**Rab12 knockout versus wild-type whole striatum in adult mice**

RAB12 is a small GTPase that serves as a substrate and activator of LRRK2, a kinase genetically linked to Parkinson's disease. Whole striatal tissue from 3-month-old Rab12 knockout mice was compared with that of wild-type littermates of both sexes. Knockout animals develop normally but are hyperactive as adults and show enhanced excitatory release onto striatal neurons.

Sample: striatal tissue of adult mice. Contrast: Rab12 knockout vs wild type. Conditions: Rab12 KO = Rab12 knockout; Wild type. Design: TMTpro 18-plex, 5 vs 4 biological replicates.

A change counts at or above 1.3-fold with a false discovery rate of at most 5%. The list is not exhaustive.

Of 7818 proteins tested, 1 was higher and 1 lower in “Rab12 KO” than in “Wild type”.

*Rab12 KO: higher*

| gene | protein | fold | q |
| --- | --- | --- | --- |
| Rilpl1 | RILP-like protein 1 | 1.6x | 0.0003 |

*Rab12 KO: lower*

| gene name | protein name | fold | q |
| --- | --- | --- | --- |
| Rab12 | Ras-related protein Rab-12 | 3.2x | 8e-09 |

Rab12 falls about threefold; a residual signal is expected from isobaric-tag ratio compression. The RAB12 effector RILPL1 is modestly higher.